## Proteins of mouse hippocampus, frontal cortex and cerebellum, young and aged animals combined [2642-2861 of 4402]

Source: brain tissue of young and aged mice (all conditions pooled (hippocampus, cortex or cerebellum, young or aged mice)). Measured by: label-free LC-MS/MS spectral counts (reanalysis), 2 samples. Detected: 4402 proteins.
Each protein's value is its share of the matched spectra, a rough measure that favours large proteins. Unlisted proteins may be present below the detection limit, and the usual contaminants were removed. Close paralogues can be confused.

Rank	Gene	Accession	Name	Amount (ppm)	Found in
2642	Nup205	Q6ZQG1	MKIAA0225 protein	92	2/2
2643	Tmod1	P49813	Tropomodulin-1	92	2/2
2644	Ptgr3	Q8BGC4	Prostaglandin reductase-3	92	2/2
2645	Mrpl11	Q9CQF0	Large ribosomal subunit protein uL11m	92	2/2
2646	Uqcrq	Q9CQ69	Cytochrome b-c1 complex subunit 8	92	2/2
2647	Sri	Q6P069	Sorcin	92	2/2
2648	Edf1	Q9JMG1	Endothelial differentiation-related factor 1	92	2/2
2649	Edc4	Q3UJB9	Enhancer of mRNA-decapping protein 4	92	2/2
2650	Pcyox1l	Q8C7K6	Prenylcysteine oxidase 1-like	92	2/2
2651	Erh	P84089	Enhancer of rudimentary homolog	92	2/2
2652	Commd10	Q8JZY2	COMM domain-containing protein 10	92	2/2
2653	Cmbl	Q8R1G2	Carboxymethylenebutenolidase homolog	92	2/2
2654	Slc4a1	P04919	Band 3 anion transport protein	92	2/2
2655	Gng5	Q80SZ7	Guanine nucleotide-binding protein G(I)/G(S)/G(O) subunit gamma-5	92	2/2
2656	Mtss2	Q6P9S0	Protein MTSS 2	92	2/2
2657	Emb	P21995	Embigin	92	2/2
2658	Acsf3	Q3URE1	Malonate--CoA ligase ACSF3, mitochondrial	92	2/2
2659	Htatsf1	Q8BGC0	17S U2 SnRNP complex component HTATSF1	92	2/2
2660	Ndufv2	Q9D6J6	NADH dehydrogenase [ubiquinone] flavoprotein 2, mitochondrial	92	2/2
2661	Gspt1	Q8R050	Eukaryotic peptide chain release factor GTP-binding subunit ERF3A	92	2/2
2662	Vbp1	P61759	Prefoldin subunit 3	91	2/2
2663	Mrpl41	Q9CQN7	Large ribosomal subunit protein mL41	91	2/2
2664	Fam131b	Q3TY60	Protein FAM131B	91	2/2
2665	Snrpa1	P57784	U2 small nuclear ribonucleoprotein A'	91	2/2
2666	Srsf4	Q8VE97	Serine/arginine-rich splicing factor 4	91	2/2
2667	Tbc1d23	Q8K0F1	TBC1 domain family member 23	91	2/2
2668	Cfap36	Q8C6E0	Cilia- and flagella-associated protein 36	91	2/2
2669	Pgls	Q9CQ60	6-phosphogluconolactonase	91	2/2
2670	Hsbp1	Q9CQZ1	Heat shock factor-binding protein 1	91	2/2
2671	Bnip1	Q6QD59	Vesicle transport protein SEC20	91	2/2
2672	Dhrs7	Q9CXR1	Dehydrogenase/reductase SDR family member 7	91	2/2
2673	Atp6ap2	Q9CYN9	Renin receptor	91	2/2
2674	Tmem9b	Q9JJR8	Transmembrane protein 9B	91	2/2
2675	Atpaf1	Q811I0	ATP synthase mitochondrial F1 complex assembly factor 1	91	2/2
2676	Nceh1	Q8BLF1	Neutral cholesterol ester hydrolase 1	91	2/2
2677	Kcnd2	Q9Z0V2	A-type voltage-gated potassium channel KCND2	91	2/2
2678	Tomm20	Q9DCC8	Mitochondrial import receptor subunit TOM20 homolog	91	2/2
2679	Nedd8	P29595	Ubiquitin-like protein NEDD8	91	2/2
2680	Prxl2b	Q9DB60	Prostamide/prostaglandin F synthase	91	2/2
2681	Hint2	Q9D0S9	Adenosine 5'-monophosphoramidase HINT2	91	2/2
2682	Rpl15	Q9CZM2	Large ribosomal subunit protein eL15	91	2/2
2683	Lsm6	P62313	U6 snRNA-associated Sm-like protein LSm6	91	2/2
2684	Pafah1b2	Q61206	Platelet-activating factor acetylhydrolase IB subunit alpha2	91	2/2
2685	Cds2	Q99L43	Phosphatidate cytidylyltransferase 2	91	2/2
2686	Ptgr2	Q8VDQ1	Prostaglandin reductase 2	91	2/2
2687	Rbfox3	Q8BIF2	RNA binding protein fox-1 homolog 3	91	2/2
2688	Cmtr1	Q9DBC3	Cap-specific mRNA (nucleoside-2'-O-)-methyltransferase 1	91	2/2
2689	Tsc22d3	Q9Z2S7	TSC22 domain family protein 3	91	2/2
2690	Podxl	Q9R0M4	Podocalyxin	91	2/2
2691	Srpra	Q9DBG7	Signal recognition particle receptor subunit alpha	91	2/2
2692	Nf2	P46662	Merlin	91	2/2
2693	Sdf4	Q61112	45 kDa calcium-binding protein	91	2/2
2694	Gng7	Q61016	Guanine nucleotide-binding protein G(I)/G(S)/G(O) subunit gamma-7	91	2/2
2695	Lmtk3	Q5XJV6	Serine/threonine-protein kinase LMTK3	91	2/2
2696	Timm10	P62073	Mitochondrial import inner membrane translocase subunit Tim10	91	2/2
2697	Crkl	P47941	Crk-like protein	91	2/2
2698	Apex1	P28352	DNA repair nuclease/redox regulator APEX1	91	2/2
2699	Snx3	O70492	Sorting nexin-3	91	2/2
2700	Src	P05480	Proto-oncogene tyrosine-protein kinase Src	91	2/2
2701	Ccdc6	D3YZP9	Coiled-coil domain-containing protein 6	91	2/2
2702	Psmd14	O35593	26S proteasome non-ATPase regulatory subunit 14	91	2/2
2703	Pacs2	Q3V3Q7	Phosphofurin acidic cluster sorting protein 2	91	2/2
2704	Ylpm1	Q9R0I7	YLP motif-containing protein 1	91	2/2
2705	Psmd4	O35226	26S proteasome non-ATPase regulatory subunit 4	91	2/2
2706	Gclm	O09172	Glutamate--cysteine ligase regulatory subunit	91	2/2
2707	Srsf2	Q62093	Serine/arginine-rich splicing factor 2	91	2/2
2708	Gclc	P97494	Glutamate--cysteine ligase catalytic subunit	91	2/2
2709	Ggps1	Q9WTN0	Geranylgeranyl pyrophosphate synthase	91	2/2
2710	Mindy2	Q6PDI6	Ubiquitin carboxyl-terminal hydrolase MINDY-2	91	2/2
2711	Mrps15	Q9DC71	Small ribosomal subunit protein uS15m	91	2/2
2712	Zranb2	Q9R020	Zinc finger Ran-binding domain-containing protein 2	91	2/2
2713	Nub1	P54729	NEDD8 ultimate buster 1	91	2/2
2714	Mrpl16	Q99N93	Large ribosomal subunit protein uL16m	91	2/2
2715	Arl8a	Q8VEH3	ADP-ribosylation factor-like protein 8A	91	2/2
2716	Jak1	P52332	Tyrosine-protein kinase JAK1	91	2/2
2717	Cpox	P36552	Oxygen-dependent coproporphyrinogen-III oxidase, mitochondrial	91	2/2
2718	Maged1	Q9QYH6	Melanoma-associated antigen D1	91	2/2
2719	Ppm1f	Q8CGA0	Protein phosphatase 1F	91	2/2
2720	Rfk	Q8CFV9	Riboflavin kinase	91	2/2
2721	Pars2	Q8CFI5	Probable proline--tRNA ligase, mitochondrial	91	2/2
2722	Mtrex	Q9CZU3	Exosome RNA helicase MTR4	91	2/2
2723	Adam11	Q9R1V4	Disintegrin and metalloproteinase domain-containing protein 11	91	2/2
2724	Slc9a7	Q8BLV3	Sodium/hydrogen exchanger 7	91	2/2
2725	Smarcd3	Q6P9Z1	SWI/SNF-related matrix-associated actin-dependent regulator of chromatin subfamily D member 3	91	2/2
2726	Eif4h	Q9WUK2	Eukaryotic translation initiation factor 4H	90	2/2
2727	Pmm2	Q9Z2M7	Phosphomannomutase 2	90	2/2
2728	Fcsk	Q7TMC8	L-fucose kinase	90	2/2
2729	Ccdc22	Q9JIG7	Coiled-coil domain-containing protein 22	90	2/2
2730	Pym1	Q8CHP5	Partner of Y14 and mago	90	2/2
2731	Ptpre	P49446	Receptor-type tyrosine-protein phosphatase epsilon	90	2/2
2732	Cbr3	Q8K354	Carbonyl reductase [NADPH] 3	90	2/2
2733	Gsk3b	Q9WV60	Glycogen synthase kinase-3 beta	90	2/2
2734	Gstm2	P15626	Glutathione S-transferase Mu 2	90	2/2
2735	Ppp1cc	P63087	Serine/threonine-protein phosphatase PP1-gamma catalytic subunit	90	2/2
2736	Kpna6	O35345	Importin subunit alpha-7	90	2/2
2737	Dpm1	O70152	Dolichol-phosphate mannosyltransferase subunit 1	90	2/2
2738	Slc39a10	Q6P5F6	Zinc transporter ZIP10	90	2/2
2739	Rimoc1	Q8BR90	RAB7A-interacting MON1-CCZ1 complex subunit 1	90	2/2
2740	Nlgn3	Q8BYM5	Neuroligin-3	90	2/2
2741	Mcat	Q8R3F5	Malonyl-CoA-acyl carrier protein transacylase, mitochondrial	90	2/2
2742	Sdhc	Q9CZB0	Succinate dehydrogenase cytochrome b560 subunit, mitochondrial	90	2/2
2743	Adpgk	Q8VDL4	ADP-dependent glucokinase	90	2/2
2744	Mrpl1	Q99N96	Large ribosomal subunit protein uL1m	90	2/2
2745	Mydgf	Q9CPT4	Myeloid-derived growth factor	90	2/2
2746	Ralb	Q9JIW9	Ras-related protein Ral-B	90	2/2
2747	Hmgb2	P30681	High mobility group protein B2	90	2/2
2748	Olfm1	O88998	Noelin	90	2/2
2749	Sec22b	O08547	Vesicle-trafficking protein SEC22b	90	2/2
2750	Blvra	Q9CY64	Biliverdin reductase A	90	2/2
2751	Eef1e1	Q9D1M4	Eukaryotic translation elongation factor 1 epsilon-1	90	2/2
2752	Tomm22	Q9CPQ3	Mitochondrial import receptor subunit TOM22 homolog	90	2/2
2753	Nasp	Q99MD9	Nuclear autoantigenic sperm protein	90	2/2
2754	Gnb5	P62881	Guanine nucleotide-binding protein subunit beta-5	90	2/2
2755	Trappc6b	Q9D289	Trafficking protein particle complex subunit 6B	90	2/2
2756	Tbck	Q8BM85	TBC domain-containing protein kinase-like protein	90	2/2
2757	Pgap1	Q3UUQ7	GPI inositol-deacylase	90	2/2
2758	Timm50	Q9D880	Mitochondrial import inner membrane translocase subunit TIM50	90	2/2
2759	Hdac6	Q9Z2V5	Protein deacetylase HDAC6	90	2/2
2760	Carmil1	Q6EDY6	F-actin-uncapping protein LRRC16A	90	2/2
2761	Ube3c	Q80U95	Ubiquitin-protein ligase E3C	90	2/2
2762	Mterf2	Q8BKY8	Transcription termination factor 2, mitochondrial	90	2/2
2763	Anapc4	Q91W96	Anaphase-promoting complex subunit 4	90	2/2
2764	Parva	Q9EPC1	Alpha-parvin	90	2/2
2765	Acbd3	Q8BMP6	Golgi resident protein GCP60	90	2/2
2766	Srsf11	E9Q6E5	Serine and arginine-rich splicing factor 11	90	2/2
2767	Dpp9	Q8BVG4	Dipeptidyl peptidase 9	90	2/2
2768	Fam120b	Q6RI63	Constitutive coactivator of peroxisome proliferator-activated receptor gamma	90	2/2
2769	Skic3	F8VPK0	Superkiller complex protein 3	90	2/2
2770	Zc3h7b	F8VPP8	Zinc finger CCCH type containing 7B	90	2/2
2771	Prex2	Q3LAC4	Phosphatidylinositol 3,4,5-trisphosphate-dependent Rac exchanger 2 protein	90	2/2
2772	Smcr8	Q3UMB5	Guanine nucleotide exchange protein SMCR8	90	2/2
2773	Mtmr6	Q8VE11	Phosphatidylinositol-3,5-bisphosphate 3-phosphatase MTMR6	90	2/2
2774	Slc24a2	Q8BUN9	Sodium/potassium/calcium exchanger 2	90	2/2
2775	Yes1	Q04736	Tyrosine-protein kinase Yes	90	2/2
2776	Dgke	Q9R1C6	Diacylglycerol kinase epsilon	90	2/2
2777	Ugt8	Q64676	2-hydroxyacylsphingosine 1-beta-galactosyltransferase	89	2/2
2778	Ccny	Q8BGU5	Cyclin-Y	89	2/2
2779	Clvs1	Q9D4C9	Clavesin-1	89	2/2
2780	Rae1	Q8C570	mRNA export factor	89	2/2
2781	Osbpl1a	Q91XL9	Oxysterol-binding protein-related protein 1	89	2/2
2782	Mrpl45	Q9D0Q7	Large ribosomal subunit protein mL45	89	2/2
2783	Ttbk1	Q6PCN3	Tau-tubulin kinase 1	89	2/2
2784	Map4k3	Q99JP0	Mitogen-activated protein kinase kinase kinase kinase 3	89	2/2
2785	Ncan	P55066	Neurocan core protein	89	2/2
2786	Purg	Q8R4E6	Purine-rich element-binding protein gamma	89	2/2
2787	Akap1	O08715	A-kinase anchor protein 1, mitochondrial	89	2/2
2788	Lamb1	P02469	Laminin subunit beta-1	89	2/2
2789	Dnajc7	Q9QYI3	DnaJ homolog subfamily C member 7	89	2/2
2790	Rab27b	Q99P58	Ras-related protein Rab-27B	89	2/2
2791	Prkag2	Q91WG5	5'-AMP-activated protein kinase subunit gamma-2	89	2/2
2792	Omg	Q63912	Oligodendrocyte-myelin glycoprotein	89	2/2
2793	Herc4	Q6PAV2	Probable E3 ubiquitin-protein ligase HERC4	89	2/2
2794	Mrps31	Q61733	Small ribosomal subunit protein mS31	89	2/2
2795	Sirt5	Q8K2C6	NAD-dependent protein deacylase sirtuin-5, mitochondrial	89	2/2
2796	Rab15	Q8K386	Ras-related protein Rab-15	89	2/2
2797	Ptpn9	O35239	Tyrosine-protein phosphatase non-receptor type 9	89	2/2
2798	Ttc3	O88196	E3 ubiquitin-protein ligase TTC3	88	2/2
2799	Ntrk2	P15209	BDNF/NT-3 growth factors receptor	88	2/2
2800	Trim46	Q7TNM2	Tripartite motif-containing protein 46	88	2/2
2801	Kidins220	E9Q9B7	Kinase D-interacting substrate of 220 kDa	88	2/2
2802	Pik3r2	O08908	Phosphatidylinositol 3-kinase regulatory subunit beta	88	2/2
2803	Necab2	Q91ZP9	N-terminal EF-hand calcium-binding protein 2	88	2/2
2804	Cpne4	Q8BLR2	Copine-4	88	2/2
2805	Vps13d	B1ART2	Vacuolar protein sorting 13D	88	2/2
2806	Aldh1l2	Q8K009	Mitochondrial 10-formyltetrahydrofolate dehydrogenase	87	1/2
2807	Epha5	Q60629	Ephrin type-A receptor 5	87	1/2
2808	Stim2	P83093	Stromal interaction molecule 2	87	1/2
2809	Psd	Q5DTT2	PH and SEC7 domain-containing protein 1	87	1/2
2810	Nrp1	P97333	Neuropilin-1	87	1/2
2811	Cxadr	P97792	Coxsackievirus and adenovirus receptor homolog	87	1/2
2812	Rgs14	P97492	Regulator of G-protein signaling 14	87	1/2
2813	Ca7	Q9ERQ8	Carbonic anhydrase 7	84	1/2
2814	Cpne9	Q1RLL3	Copine-9	84	1/2
2815	Serpinb1b	Q8VHP7	Leukocyte elastase inhibitor B	84	1/2
2816	Sncg	Q9Z0F7	Gamma-synuclein	84	1/2
2817	Plin3	Q9DBG5	Perilipin-3	83	2/2
2818	Abca5	Q8K448	Cholesterol transporter ABCA5	83	2/2
2819	Rbm4b	Q8VE92	RNA-binding protein 4B	83	2/2
2820	Folh1	O35409	Glutamate carboxypeptidase 2	83	2/2
2821	Clgn	P52194	Calmegin	83	2/2
2822	Commd8	Q9CZG3	COMM domain-containing protein 8	81	2/2
2823	Sap18	O55128	Histone deacetylase complex subunit SAP18	81	2/2
2824	Pcif1	P59114	mRNA (2'-O-methyladenosine-N(6)-)-methyltransferase	81	2/2
2825	Hmga1	P17095	High mobility group protein HMG-I/HMG-Y	81	2/2
2826	Abcc4	E9Q236	ATP-binding cassette sub-family C member 4	81	2/2
2827	Mtx3	D3YTP3	Metaxin	81	2/2
2828	Uap1l1	Q3TW96	UDP-N-acetylhexosamine pyrophosphorylase-like protein 1	81	2/2
2829	Sec62	Q8BU14	Translocation protein SEC62	81	2/2
2830	Ubtd2	Q6PGH0	Ubiquitin domain-containing protein 2	81	2/2
2831	Hscb	Q8K3A0	Iron-sulfur cluster co-chaperone protein HscB	81	2/2
2832	Adar	Q99MU3	Double-stranded RNA-specific adenosine deaminase	81	2/2
2833	Bag3	Q9JLV1	BAG family molecular chaperone regulator 3	81	2/2
2834	Jmy	Q9QXM1	Junction-mediating and -regulatory protein	81	2/2
2835	Lama1	P19137	Laminin subunit alpha-1	81	2/2
2836	Dnajc9	Q91WN1	DnaJ homolog subfamily C member 9	81	2/2
2837	Rap1a	P62835	Ras-related protein Rap-1A	81	2/2
2838	Rock1	P70335	Rho-associated protein kinase 1	81	2/2
2839	Dnajb2	Q9QYI5	DnaJ homolog subfamily B member 2	81	2/2
2840	Apoa4	P06728	Apolipoprotein A-IV	81	2/2
2841	Dazap1	Q9JII5	DAZ-associated protein 1	81	2/2
2842	Ash2l	Q91X20	Set1/Ash2 histone methyltransferase complex subunit ASH2	81	2/2
2843	Fgf12	P61329	Fibroblast growth factor 12	81	2/2
2844	Sec11c	Q9D8V7	Signal peptidase complex catalytic subunit SEC11C	81	2/2
2845	Phf5a	P83870	PHD finger-like domain-containing protein 5A	81	2/2
2846	Mtco2	P00405	Cytochrome c oxidase subunit 2	81	2/2
2847	Acp1	Q9D358	Low molecular weight phosphotyrosine protein phosphatase	81	2/2
2848	Slc20a2	Q80UP8	Sodium-dependent phosphate transporter 2	81	2/2
2849	Nutf2	P61971	Nuclear transport factor 2	81	2/2
2850	Aldh1a2	Q62148	Retinal dehydrogenase 2	81	2/2
2851	Arfgap2	Q99K28	ADP-ribosylation factor GTPase-activating protein 2	81	2/2
2852	Sord	Q64442	Sorbitol dehydrogenase	80	2/2
2853	Krt8	P11679	Keratin, type II cytoskeletal 8	80	2/2
2854	Fxn	O35943	Frataxin, mitochondrial	80	2/2
2855	Slc7a14	Q8BXR1	Solute carrier family 7 member 14	80	2/2
2856	Prkag1	O54950	5'-AMP-activated protein kinase subunit gamma-1	80	2/2
2857	Cbr4	Q91VT4	3-oxoacyl-[acyl-carrier-protein] reductase	80	2/2
2858	Sumo3	Q9Z172	Small ubiquitin-related modifier 3	80	2/2
2859	Atp5pf	P97450	ATP synthase peripheral stalk subunit F6, mitochondrial	80	2/2
2860	Gatm	Q9D964	Glycine amidinotransferase, mitochondrial	80	2/2
2861	Ermp1	Q3UVK0	Endoplasmic reticulum metallopeptidase 1	80	2/2